PRPS1 – Uncharacterized protein, Sus scrofa

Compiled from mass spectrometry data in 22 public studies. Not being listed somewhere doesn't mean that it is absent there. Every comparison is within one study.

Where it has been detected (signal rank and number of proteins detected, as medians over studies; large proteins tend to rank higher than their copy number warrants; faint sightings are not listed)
cerebral cortex	rank 460 of 4600 (1 study)
caudate nucleus	rank 600 of 5100 (1 study)
airway leukocytes	rank 640 of 2400 (1 study)
kidney	rank 820 of 3300 (1 study)
liver	rank 1100 of 5600 (1 study)
lung	rank 1200 of 6100 (1 study)
granulosa cells	rank 940 of 3700 (2 studies, 520 to 1400)
heart	rank 800 of 2400 (1 study)
left ventricle	rank 1200 of 5000 (1 study)
right atrium	rank 1300 of 5200 (1 study)
left atrium	rank 1300 of 5200 (1 study)
stomach pylorus	rank 1000 of 3000 (1 study)
IPEC-J2 cells	rank 880 of 2000 (1 study)
right ventricle	rank 1400 of 5000 (1 study)
longissimus dorsi muscle	rank 1500 of 5100 (1 study)
pancreatic ductal organoids	rank 1900 of 8300 (1 study)
pancreas	rank 1700 of 6500 (2 studies, 480 to 2900)
IPEC-J2 cells (Sus scrofa with Salmonella enterica)	rank 1000 of 2100 (1 study)
distal colon	rank 1300 of 3200 (1 study)
artery	rank 1100 of 2100 (1 study)
duodenum	rank 1400 of 3500 (1 study)
cecum	rank 1400 of 3500 (1 study)
skeletal muscle	rank 1400 of 3000 (1 study)
jejunum	rank 1500 of 3500 (1 study)
sperm	rank 1200 of 1700 (1 study)
ileum	rank 1700 of 3300 (1 study)
heart left ventricle	rank 1900 of 3500 (1 study)
lung lower lobe	rank 2000 of 3200 (1 study)
anterior pituitary cells	rank 2800 of 6400 (1 study)
proximal colon	rank 2100 of 3500 (1 study)

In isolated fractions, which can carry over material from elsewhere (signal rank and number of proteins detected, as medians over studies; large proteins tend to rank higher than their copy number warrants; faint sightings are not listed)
liver, microsomes	rank 400 of 1600 (1 study)

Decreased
skeletal muscle (tibialis cranialis) of 3.5-month-old pigs; Duchenne muscular dystrophy model (DMD exon 52 deletion) vs wild type: 1.6-fold (n=3)